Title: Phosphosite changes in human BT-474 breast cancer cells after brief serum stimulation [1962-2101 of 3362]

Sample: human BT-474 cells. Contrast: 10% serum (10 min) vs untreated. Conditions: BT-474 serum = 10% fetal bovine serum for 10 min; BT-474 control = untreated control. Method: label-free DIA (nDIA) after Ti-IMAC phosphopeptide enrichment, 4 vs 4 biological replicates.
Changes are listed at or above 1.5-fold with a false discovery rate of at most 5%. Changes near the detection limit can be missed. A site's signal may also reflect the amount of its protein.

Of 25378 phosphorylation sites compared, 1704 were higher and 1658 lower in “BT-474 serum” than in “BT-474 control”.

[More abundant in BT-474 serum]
{"Symbol": "CTNND2", "Site": "T457", "Accession": "Q9UQB3", "Name": "Catenin delta-2", "Fold change": "2.6x", "Replicates agreeing": "4/4"}
{"Symbol": "RPL34", "Site": "S12", "Accession": "P49207", "Name": "Large ribosomal subunit protein eL34", "Fold change": "2.6x", "Replicates agreeing": "4/4"}
{"Symbol": "TFAP2A", "Site": "S187", "Accession": "P05549", "Name": "Transcription factor AP-2-alpha", "Fold change": "2.6x", "Replicates agreeing": "4/4"}
{"Symbol": "TSHZ1", "Site": "S830", "Accession": "Q6ZSZ6", "Name": "Teashirt homolog 1", "Fold change": "2.5x", "Replicates agreeing": "4/4"}
{"Symbol": "ARHGEF5", "Site": "S1136", "Accession": "Q12774", "Name": "Rho guanine nucleotide exchange factor 5", "Fold change": "2.5x", "Replicates agreeing": "4/4"}
{"Symbol": "FGFR3", "Site": "S445", "Accession": "P22607", "Name": "Fibroblast growth factor receptor 3", "Fold change": "2.5x", "Replicates agreeing": "4/4"}
{"Symbol": "FGFR3", "Site": "S444", "Accession": "P22607", "Name": "Fibroblast growth factor receptor 3", "Fold change": "2.5x", "Replicates agreeing": "4/4"}
{"Symbol": "JUND", "Site": "S90", "Accession": "P17535", "Name": "Transcription factor JunD", "Fold change": "2.5x", "Replicates agreeing": "4/4"}
{"Symbol": "ZNF687", "Site": "S1118", "Accession": "Q8N1G0", "Name": "Zinc finger protein 687", "Fold change": "2.5x", "Replicates agreeing": "4/4"}
{"Symbol": "TBC1D5", "Site": "S470", "Accession": "Q92609", "Name": "TBC1 domain family member 5", "Fold change": "2.5x", "Replicates agreeing": "4/4"}
{"Symbol": "NUMB", "Site": "S361", "Accession": "P49757", "Name": "Protein numb homolog", "Fold change": "2.5x", "Replicates agreeing": "4/4"}
{"Symbol": "NBEA", "Site": "S1606", "Accession": "Q8NFP9", "Name": "Neurobeachin", "Fold change": "2.5x", "Replicates agreeing": "4/4"}
{"Symbol": "RAB11FIP5", "Site": "S395", "Accession": "Q9BXF6", "Name": "Rab11 family-interacting protein 5", "Fold change": "2.5x", "Replicates agreeing": "4/4"}
{"Symbol": "AHNAK", "Site": "S4516", "Accession": "Q09666", "Name": "Neuroblast differentiation-associated protein AHNAK", "Fold change": "2.5x", "Replicates agreeing": "4/4"}
{"Symbol": "CIC", "Site": "S1186", "Accession": "Q96RK0", "Name": "Protein capicua homolog", "Fold change": "2.5x", "Replicates agreeing": "4/4"}
{"Symbol": "KIF21A", "Site": "S853", "Accession": "Q7Z4S6", "Name": "Kinesin-like protein KIF21A", "Fold change": "2.5x", "Replicates agreeing": "4/4"}
{"Symbol": "PPP6R1", "Site": "Y700", "Accession": "Q9UPN7", "Name": "Serine/threonine-protein phosphatase 6 regulatory subunit 1", "Fold change": "2.5x", "Replicates agreeing": "4/4"}
{"Symbol": "NET1", "Site": "S21", "Accession": "Q7Z628", "Name": "Neuroepithelial cell-transforming gene 1 protein", "Fold change": "2.5x", "Replicates agreeing": "4/4"}
{"Symbol": "ARHGAP5", "Site": "S1202", "Accession": "Q13017", "Name": "Rho GTPase-activating protein 5", "Fold change": "2.5x", "Replicates agreeing": "4/4"}
{"Symbol": "AP3D1", "Site": "S658", "Accession": "O14617", "Name": "AP-3 complex subunit delta-1", "Fold change": "2.5x", "Replicates agreeing": "4/4"}
{"Symbol": "ID2", "Site": "S14", "Accession": "Q02363", "Name": "DNA-binding protein inhibitor ID-2", "Fold change": "2.5x", "Replicates agreeing": "4/4"}
{"Symbol": "RBBP8", "Site": "S379", "Accession": "Q99708", "Name": "DNA endonuclease RBBP8", "Fold change": "2.5x", "Replicates agreeing": "4/4"}
{"Symbol": "SRCAP", "Site": "T572", "Accession": "Q6ZRS2", "Name": "Helicase SRCAP", "Fold change": "2.5x", "Replicates agreeing": "4/4"}
{"Symbol": "STMN1", "Site": "S25", "Accession": "P16949", "Name": "Stathmin", "Fold change": "2.5x", "Replicates agreeing": "4/4"}
{"Symbol": "FAM117A", "Site": "S355", "Accession": "Q9C073", "Name": "Protein FAM117A", "Fold change": "2.5x", "Replicates agreeing": "4/4"}
{"Symbol": "UBR4", "Site": "S362", "Accession": "Q5T4S7", "Name": "E3 ubiquitin-protein ligase UBR4", "Fold change": "2.5x", "Replicates agreeing": "4/4"}
{"Symbol": "SIPA1L3", "Site": "S1382", "Accession": "O60292", "Name": "Signal-induced proliferation-associated 1-like protein 3", "Fold change": "2.5x", "Replicates agreeing": "4/4"}
{"Symbol": "PLEKHG3", "Site": "S962", "Accession": "A1L390", "Name": "Pleckstrin homology domain-containing family G member 3", "Fold change": "2.5x", "Replicates agreeing": "4/4"}
{"Symbol": "PHACTR4", "Site": "S427", "Accession": "Q8IZ21", "Name": "Phosphatase and actin regulator 4", "Fold change": "2.5x", "Replicates agreeing": "4/4"}
{"Symbol": "ARHGEF5", "Site": "S445", "Accession": "Q12774", "Name": "Rho guanine nucleotide exchange factor 5", "Fold change": "2.5x", "Replicates agreeing": "4/4"}
{"Symbol": "KMT2D", "Site": "T2233", "Accession": "O14686", "Name": "Histone-lysine N-methyltransferase 2D", "Fold change": "2.5x", "Replicates agreeing": "4/4"}
{"Symbol": "HEATR3", "Site": "T340", "Accession": "Q7Z4Q2", "Name": "HEAT repeat-containing protein 3", "Fold change": "2.5x", "Replicates agreeing": "4/4"}
{"Symbol": "KIF1A", "Site": "S932", "Accession": "Q12756", "Name": "Kinesin-like protein KIF1A", "Fold change": "2.5x", "Replicates agreeing": "4/4"}
{"Symbol": "RNF214", "Site": "S519", "Accession": "Q8ND24", "Name": "RING finger protein 214", "Fold change": "2.5x", "Replicates agreeing": "4/4"}
{"Symbol": "SPEN", "Site": "T2938", "Accession": "Q96T58", "Name": "Msx2-interacting protein", "Fold change": "2.5x", "Replicates agreeing": "4/4"}
{"Symbol": "CTNND2", "Site": "S461", "Accession": "Q9UQB3", "Name": "Catenin delta-2", "Fold change": "2.5x", "Replicates agreeing": "4/4"}
{"Symbol": "ZC3H4", "Site": "Y158", "Accession": "Q9UPT8", "Name": "Zinc finger CCCH domain-containing protein 4", "Fold change": "2.4x", "Replicates agreeing": "4/4"}
{"Symbol": "CEP170", "Site": "T920", "Accession": "Q5SW79", "Name": "Centrosomal protein of 170 kDa", "Fold change": "2.4x", "Replicates agreeing": "4/4"}
{"Symbol": "IRS1", "Site": "S636", "Accession": "P35568", "Name": "Insulin receptor substrate 1", "Fold change": "2.4x", "Replicates agreeing": "4/4"}
{"Symbol": "SIPA1L2", "Site": "S1461", "Accession": "Q9P2F8", "Name": "Signal-induced proliferation-associated 1-like protein 2", "Fold change": "2.4x", "Replicates agreeing": "4/4"}
{"Symbol": "MAP2K5", "Site": "S311", "Accession": "Q13163", "Name": "Dual specificity mitogen-activated protein kinase kinase 5", "Fold change": "2.4x", "Replicates agreeing": "4/4"}
{"Symbol": "RXRA", "Site": "S21", "Accession": "P19793", "Name": "Retinoic acid receptor RXR-alpha", "Fold change": "2.4x", "Replicates agreeing": "4/4"}
{"Symbol": "RAF1", "Site": "S29", "Accession": "P04049", "Name": "RAF proto-oncogene serine/threonine-protein kinase", "Fold change": "2.4x", "Replicates agreeing": "4/4"}
{"Symbol": "TNIP1", "Site": "S627", "Accession": "Q15025", "Name": "TNFAIP3-interacting protein 1", "Fold change": "2.4x", "Replicates agreeing": "4/4"}
{"Symbol": "CTTNBP2NL", "Site": "S560", "Accession": "Q9P2B4", "Name": "CTTNBP2 N-terminal-like protein", "Fold change": "2.4x", "Replicates agreeing": "4/4"}
{"Symbol": "PLEKHA5", "Site": "Y807", "Accession": "Q9HAU0", "Name": "Pleckstrin homology domain-containing family A member 5", "Fold change": "2.4x", "Replicates agreeing": "4/4"}
{"Symbol": "FGFR4", "Site": "S573", "Accession": "P22455", "Name": "Fibroblast growth factor receptor 4", "Fold change": "2.4x", "Replicates agreeing": "4/4"}
{"Symbol": "PTPDC1", "Site": "S438", "Accession": "A2A3K4", "Name": "Protein tyrosine phosphatase domain-containing protein 1", "Fold change": "2.4x", "Replicates agreeing": "4/4"}
{"Symbol": "PRR36", "Site": "S1310", "Accession": "Q9H6K5", "Name": "Proline-rich protein 36", "Fold change": "2.4x", "Replicates agreeing": "4/4"}
{"Symbol": "RGS12", "Site": "S506", "Accession": "O14924", "Name": "Regulator of G-protein signaling 12", "Fold change": "2.4x", "Replicates agreeing": "4/4"}
{"Symbol": "GTF3C1", "Site": "S1865", "Accession": "Q12789", "Name": "General transcription factor 3C polypeptide 1", "Fold change": "2.4x", "Replicates agreeing": "4/4"}
{"Symbol": "BRWD1", "Site": "S696", "Accession": "Q9NSI6", "Name": "Bromodomain and WD repeat-containing protein 1", "Fold change": "2.4x", "Replicates agreeing": "4/4"}
{"Symbol": "TRIM24", "Site": "S685", "Accession": "O15164", "Name": "Transcription intermediary factor 1-alpha", "Fold change": "2.4x", "Replicates agreeing": "4/4"}
{"Symbol": "RPS6KB1", "Site": "S447", "Accession": "P23443", "Name": "Ribosomal protein S6 kinase beta-1", "Fold change": "2.4x", "Replicates agreeing": "4/4"}
{"Symbol": "BAG6", "Site": "T1053", "Accession": "P46379", "Name": "Large proline-rich protein BAG6", "Fold change": "2.4x", "Replicates agreeing": "4/4"}
{"Symbol": "LRCH4", "Site": "S380", "Accession": "O75427", "Name": "Leucine-rich repeat and calponin homology domain-containing protein 4", "Fold change": "2.4x", "Replicates agreeing": "4/4"}
{"Symbol": "ZNF280C", "Site": "S80", "Accession": "Q8ND82", "Name": "Zinc finger protein 280C", "Fold change": "2.4x", "Replicates agreeing": "4/4"}
{"Symbol": "CTNNA1", "Site": "S655", "Accession": "P35221", "Name": "Catenin alpha-1", "Fold change": "2.4x", "Replicates agreeing": "4/4"}
{"Symbol": "MTMR4", "Site": "S8", "Accession": "Q9NYA4", "Name": "Phosphatidylinositol-3,5-bisphosphate 3-phosphatase MTMR4", "Fold change": "2.4x", "Replicates agreeing": "4/4"}
{"Symbol": "EIF4ENIF1", "Site": "S513", "Accession": "Q9NRA8", "Name": "Eukaryotic translation initiation factor 4E transporter", "Fold change": "2.4x", "Replicates agreeing": "4/4"}
{"Symbol": "PCNX1", "Site": "S121", "Accession": "Q96RV3", "Name": "Pecanex-like protein 1", "Fold change": "2.4x", "Replicates agreeing": "4/4"}
{"Symbol": "DDX50", "Site": "S463", "Accession": "Q9BQ39", "Name": "ATP-dependent RNA helicase DDX50", "Fold change": "2.4x", "Replicates agreeing": "4/4"}
{"Symbol": "TBKBP1", "Site": "S534", "Accession": "A7MCY6", "Name": "TANK-binding kinase 1-binding protein 1", "Fold change": "2.4x", "Replicates agreeing": "4/4"}
{"Symbol": "SPECC1L", "Site": "S868", "Accession": "Q69YQ0", "Name": "Cytospin-A", "Fold change": "2.4x", "Replicates agreeing": "4/4"}
{"Symbol": "TNRC6A", "Site": "S1869", "Accession": "Q8NDV7", "Name": "Trinucleotide repeat-containing gene 6A protein", "Fold change": "2.4x", "Replicates agreeing": "4/4"}
{"Symbol": "HYCC2", "Site": "S508", "Accession": "Q8IXS8", "Name": "Hyccin 2", "Fold change": "2.4x", "Replicates agreeing": "4/4"}
{"Symbol": "MIDEAS", "Site": "S700", "Accession": "Q6PJG2", "Name": "Mitotic deacetylase-associated SANT domain protein", "Fold change": "2.4x", "Replicates agreeing": "4/4"}
{"Symbol": "PPFIBP1", "Site": "S37", "Accession": "Q86W92", "Name": "Liprin-beta-1", "Fold change": "2.4x", "Replicates agreeing": "4/4"}
{"Symbol": "RNF214", "Site": "S497", "Accession": "Q8ND24", "Name": "RING finger protein 214", "Fold change": "2.4x", "Replicates agreeing": "4/4"}

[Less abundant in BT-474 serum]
{"Gene": "PROSER2", "Site": "S400", "Accession": "Q86WR7", "Description": "Proline and serine-rich protein 2", "Fold change": "2.6x", "Replicates agreeing": "4/4"}
{"Gene": "MPLKIP", "Site": "S80", "Accession": "Q8TAP9", "Description": "M-phase-specific PLK1-interacting protein", "Fold change": "2.6x", "Replicates agreeing": "4/4"}
{"Gene": "ECT2", "Site": "S861", "Accession": "Q9H8V3", "Description": "Protein ECT2", "Fold change": "2.6x", "Replicates agreeing": "4/4"}
{"Gene": "CRACR2A", "Site": "S473", "Accession": "Q9BSW2", "Description": "EF-hand calcium-binding domain-containing protein 4B", "Fold change": "2.6x", "Replicates agreeing": "4/4"}
{"Gene": "FOXO3", "Site": "S413", "Accession": "O43524", "Description": "Forkhead box protein O3", "Fold change": "2.5x", "Replicates agreeing": "4/4"}
{"Gene": "WASF2", "Site": "S215", "Accession": "Q9Y6W5", "Description": "Actin-binding protein WASF2", "Fold change": "2.5x", "Replicates agreeing": "4/4"}
{"Gene": "RPP38", "Site": "S253", "Accession": "P78345", "Description": "Ribonuclease P protein subunit p38", "Fold change": "2.5x", "Replicates agreeing": "4/4"}
{"Gene": "RAB11FIP4", "Site": "T257", "Accession": "Q86YS3", "Description": "Rab11 family-interacting protein 4", "Fold change": "2.5x", "Replicates agreeing": "4/4"}
{"Gene": "ABCF1", "Site": "S166", "Accession": "Q8NE71", "Description": "ATP-binding cassette sub-family F member 1", "Fold change": "2.5x", "Replicates agreeing": "4/4"}
{"Gene": "AGO2", "Site": "S387", "Accession": "Q9UKV8", "Description": "Protein argonaute-2", "Fold change": "2.5x", "Replicates agreeing": "4/4"}
{"Gene": "CTNND2", "Site": "S511", "Accession": "Q9UQB3", "Description": "Catenin delta-2", "Fold change": "2.5x", "Replicates agreeing": "4/4"}
{"Gene": "DBNL", "Site": "T291", "Accession": "Q9UJU6", "Description": "Drebrin-like protein", "Fold change": "2.5x", "Replicates agreeing": "4/4"}
{"Gene": "LENG1", "Site": "S59", "Accession": "Q96BZ8", "Description": "Leukocyte receptor cluster member 1", "Fold change": "2.5x", "Replicates agreeing": "4/4"}
{"Gene": "USP8", "Site": "S153", "Accession": "P40818", "Description": "Ubiquitin carboxyl-terminal hydrolase 8", "Fold change": "2.5x", "Replicates agreeing": "4/4"}
{"Gene": "AMPD2", "Site": "S114", "Accession": "Q01433", "Description": "AMP deaminase 2", "Fold change": "2.5x", "Replicates agreeing": "4/4"}
{"Gene": "EIF4H", "Site": "S193", "Accession": "Q15056", "Description": "Eukaryotic translation initiation factor 4H", "Fold change": "2.5x", "Replicates agreeing": "4/4"}
{"Gene": "CCDC34", "Site": "S52", "Accession": "Q96HJ3", "Description": "Coiled-coil domain-containing protein 34", "Fold change": "2.5x", "Replicates agreeing": "4/4"}
{"Gene": "DTX2", "Site": "S236", "Accession": "Q86UW9", "Description": "Probable E3 ubiquitin-protein ligase DTX2", "Fold change": "2.5x", "Replicates agreeing": "4/4"}
{"Gene": "MTSS2", "Site": "S456", "Accession": "Q765P7", "Description": "Protein MTSS 2", "Fold change": "2.5x", "Replicates agreeing": "4/4"}
{"Gene": "ARHGEF5", "Site": "S1011", "Accession": "Q12774", "Description": "Rho guanine nucleotide exchange factor 5", "Fold change": "2.5x", "Replicates agreeing": "4/4"}
{"Gene": "CSDE1", "Site": "T761", "Accession": "O75534", "Description": "Cold shock domain-containing protein E1", "Fold change": "2.5x", "Replicates agreeing": "4/4"}
{"Gene": "CTNND1", "Site": "T611", "Accession": "O60716", "Description": "Catenin delta-1", "Fold change": "2.5x", "Replicates agreeing": "4/4"}
{"Gene": "PRR11", "Site": "S355", "Accession": "Q96HE9", "Description": "Proline-rich protein 11", "Fold change": "2.5x", "Replicates agreeing": "4/4"}
{"Gene": "TPD52", "Site": "S159", "Accession": "P55327", "Description": "Tumor protein D52", "Fold change": "2.5x", "Replicates agreeing": "4/4"}
{"Gene": "ZNF142", "Site": "S1319", "Accession": "P52746", "Description": "Zinc finger protein 142", "Fold change": "2.5x", "Replicates agreeing": "4/4"}
{"Gene": "CWC15", "Site": "Y30", "Accession": "Q9P013", "Description": "Spliceosome-associated protein CWC15 homolog", "Fold change": "2.5x", "Replicates agreeing": "4/4"}
{"Gene": "PAWR", "Site": "S231", "Accession": "Q96IZ0", "Description": "PRKC apoptosis WT1 regulator protein", "Fold change": "2.5x", "Replicates agreeing": "4/4"}
{"Gene": "F11R", "Site": "S284", "Accession": "Q9Y624", "Description": "Junctional adhesion molecule A", "Fold change": "2.5x", "Replicates agreeing": "4/4"}
{"Gene": "NHSL3", "Site": "S832", "Accession": "Q9P206", "Description": "NHS-like protein 3", "Fold change": "2.5x", "Replicates agreeing": "4/4"}
{"Gene": "AHNAK", "Site": "T158", "Accession": "Q09666", "Description": "Neuroblast differentiation-associated protein AHNAK", "Fold change": "2.5x", "Replicates agreeing": "4/4"}
{"Gene": "ACTA2", "Site": "T68", "Accession": "P62736", "Description": "Actin, aortic smooth muscle", "Fold change": "2.5x", "Replicates agreeing": "4/4"}
{"Gene": "GPBP1L1", "Site": "S442", "Accession": "Q9HC44", "Description": "Vasculin-like protein 1", "Fold change": "2.5x", "Replicates agreeing": "4/4"}
{"Gene": "FGD6", "Site": "S721", "Accession": "Q6ZV73", "Description": "FYVE, RhoGEF and PH domain-containing protein 6", "Fold change": "2.5x", "Replicates agreeing": "4/4"}
{"Gene": "ARHGAP32", "Site": "Y621", "Accession": "A7KAX9", "Description": "Rho GTPase-activating protein 32", "Fold change": "2.5x", "Replicates agreeing": "4/4"}
{"Gene": "RAPGEF2", "Site": "S1089", "Accession": "Q9Y4G8", "Description": "Rap guanine nucleotide exchange factor 2", "Fold change": "2.5x", "Replicates agreeing": "4/4"}
{"Gene": "GOLGA4", "Site": "S74", "Accession": "Q13439", "Description": "Golgin subfamily A member 4", "Fold change": "2.5x", "Replicates agreeing": "4/4"}
{"Gene": "EEIG1", "Site": "S359", "Accession": "Q5T9C2", "Description": "Early estrogen-induced gene 1 protein", "Fold change": "2.5x", "Replicates agreeing": "4/4"}
{"Gene": "DST", "Site": "S7364", "Accession": "Q03001", "Description": "Dystonin", "Fold change": "2.5x", "Replicates agreeing": "4/4"}
{"Gene": "PPP1R3E", "Site": "S16", "Accession": "Q9H7J1", "Description": "Protein phosphatase 1 regulatory subunit 3E", "Fold change": "2.5x", "Replicates agreeing": "4/4"}
{"Gene": "CDK13", "Site": "T1147", "Accession": "Q14004", "Description": "Cyclin-dependent kinase 13", "Fold change": "2.5x", "Replicates agreeing": "4/4"}
{"Gene": "SVIL", "Site": "S914", "Accession": "O95425", "Description": "Supervillin", "Fold change": "2.5x", "Replicates agreeing": "4/4"}
{"Gene": "CPEB2", "Site": "S89", "Accession": "Q7Z5Q1", "Description": "Cytoplasmic polyadenylation element-binding protein 2", "Fold change": "2.5x", "Replicates agreeing": "4/4"}
{"Gene": "EFNB3", "Site": "S274", "Accession": "Q15768", "Description": "Ephrin-B3", "Fold change": "2.4x", "Replicates agreeing": "4/4"}
{"Gene": "CEP250", "Site": "S2322", "Accession": "Q9BV73", "Description": "Centrosome-associated protein CEP250", "Fold change": "2.4x", "Replicates agreeing": "4/4"}
{"Gene": "RAB11FIP5", "Site": "S367", "Accession": "Q9BXF6", "Description": "Rab11 family-interacting protein 5", "Fold change": "2.4x", "Replicates agreeing": "4/4"}
{"Gene": "C11orf52", "Site": "Y78", "Accession": "Q96A22", "Description": "Uncharacterized protein C11orf52", "Fold change": "2.4x", "Replicates agreeing": "4/4"}
{"Gene": "ROCK2", "Site": "S1374", "Accession": "O75116", "Description": "Rho-associated protein kinase 2", "Fold change": "2.4x", "Replicates agreeing": "4/4"}
{"Gene": "AHNAK", "Site": "S1782", "Accession": "Q09666", "Description": "Neuroblast differentiation-associated protein AHNAK", "Fold change": "2.4x", "Replicates agreeing": "4/4"}
{"Gene": "CAMKK1", "Site": "S74", "Accession": "Q8N5S9", "Description": "Calcium/calmodulin-dependent protein kinase kinase 1", "Fold change": "2.4x", "Replicates agreeing": "4/4"}
{"Gene": "ARFGAP2", "Site": "S240", "Accession": "Q8N6H7", "Description": "ADP-ribosylation factor GTPase-activating protein 2", "Fold change": "2.4x", "Replicates agreeing": "4/4"}
{"Gene": "KGD4", "Site": "S56", "Accession": "P82909", "Description": "Alpha-ketoglutarate dehydrogenase component 4", "Fold change": "2.4x", "Replicates agreeing": "4/4"}
{"Gene": "POLM", "Site": "Y362", "Accession": "Q9NP87", "Description": "DNA-directed DNA/RNA polymerase mu", "Fold change": "2.4x", "Replicates agreeing": "4/4"}
{"Gene": "AHNAK", "Site": "S2836", "Accession": "Q09666", "Description": "Neuroblast differentiation-associated protein AHNAK", "Fold change": "2.4x", "Replicates agreeing": "4/4"}
{"Gene": "ARHGAP32", "Site": "Y2029", "Accession": "A7KAX9", "Description": "Rho GTPase-activating protein 32", "Fold change": "2.4x", "Replicates agreeing": "4/4"}
{"Gene": "PARD3", "Site": "S1196", "Accession": "Q8TEW0", "Description": "Partitioning defective 3 homolog", "Fold change": "2.4x", "Replicates agreeing": "4/4"}
{"Gene": "FHIP1B", "Site": "S510", "Accession": "Q8N612", "Description": "FHF complex subunit HOOK-interacting protein 1B", "Fold change": "2.4x", "Replicates agreeing": "4/4"}
{"Gene": "PLEC", "Site": "S1732", "Accession": "Q15149", "Description": "Plectin", "Fold change": "2.4x", "Replicates agreeing": "4/4"}
{"Gene": "FAM110C", "Site": "S99", "Accession": "Q1W6H9", "Description": "Protein FAM110C", "Fold change": "2.4x", "Replicates agreeing": "4/4"}
{"Gene": "MCTP2", "Site": "S51", "Accession": "Q6DN12", "Description": "Multiple C2 and transmembrane domain-containing protein 2", "Fold change": "2.4x", "Replicates agreeing": "4/4"}
{"Gene": "NUP205", "Site": "T590", "Accession": "Q92621", "Description": "Nuclear pore complex protein Nup205", "Fold change": "2.4x", "Replicates agreeing": "4/4"}
{"Gene": "BMP2K", "Site": "S1029", "Accession": "Q9NSY1", "Description": "BMP-2-inducible protein kinase", "Fold change": "2.4x", "Replicates agreeing": "4/4"}
{"Gene": "TRIL", "Site": "S743", "Accession": "Q7L0X0", "Description": "TLR4 interactor with leucine rich repeats", "Fold change": "2.4x", "Replicates agreeing": "4/4"}
{"Gene": "NBR1", "Site": "S625", "Accession": "Q14596", "Description": "Next to BRCA1 gene 1 protein", "Fold change": "2.4x", "Replicates agreeing": "4/4"}
{"Gene": "DDX3Y", "Site": "S71", "Accession": "O15523", "Description": "ATP-dependent RNA helicase DDX3Y", "Fold change": "2.4x", "Replicates agreeing": "4/4"}
{"Gene": "PITPNM3", "Site": "S109", "Accession": "Q9BZ71", "Description": "Membrane-associated phosphatidylinositol transfer protein 3", "Fold change": "2.4x", "Replicates agreeing": "4/4"}
{"Gene": "SH2D5", "Site": "S415", "Accession": "Q6ZV89", "Description": "SH2 domain-containing protein 5", "Fold change": "2.4x", "Replicates agreeing": "4/4"}
{"Gene": "ZNF777", "Site": "S55", "Accession": "Q9ULD5", "Description": "Zinc finger protein 777", "Fold change": "2.4x", "Replicates agreeing": "4/4"}
{"Gene": "REPS1", "Site": "S736", "Accession": "Q96D71", "Description": "RalBP1-associated Eps domain-containing protein 1", "Fold change": "2.4x", "Replicates agreeing": "4/4"}
{"Gene": "SIPA1L1", "Site": "S1393", "Accession": "O43166", "Description": "Signal-induced proliferation-associated 1-like protein 1", "Fold change": "2.4x", "Replicates agreeing": "4/4"}
{"Gene": "MPRIP", "Site": "S269", "Accession": "Q6WCQ1", "Description": "Myosin phosphatase Rho-interacting protein", "Fold change": "2.4x", "Replicates agreeing": "4/4"}
{"Gene": "MNAT1", "Site": "S279", "Accession": "P51948", "Description": "CDK-activating kinase assembly factor MAT1", "Fold change": "2.4x", "Replicates agreeing": "4/4"}